**Qtrt2 (Queuine tRNA-ribosyltransferase accessory subunit 2), Rattus norvegicus**

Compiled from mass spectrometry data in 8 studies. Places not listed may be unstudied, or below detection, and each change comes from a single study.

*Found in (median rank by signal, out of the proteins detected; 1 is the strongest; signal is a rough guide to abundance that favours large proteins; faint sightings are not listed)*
* PC12 cells: no. 2100 of 3900 (1 study)
* testis: no. 3500 of 5600 (1 study)
* INS-1E cells: no. 5100 of 10000 (1 study)
* heart primordium: no. 4500 of 7200 (1 study)
* spinal cord: no. 4500 of 7100 (1 study)
* neurointermediate lobe of pituitary: no. 4800 of 7400 (2 studies, 4700 to 4900)

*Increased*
* Tbx18 transduction vs GFP transduction — neonatal rat ventricular myocytes in culture — 1.4x (n=5)

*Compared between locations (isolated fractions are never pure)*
* membrane fraction vs total lysate — Rattus norvegicus INS-1E cells — 4.7x lower (n=3)
* nucleus vs total lysate — Rattus norvegicus INS-1E cells — 5.5x lower (n=3)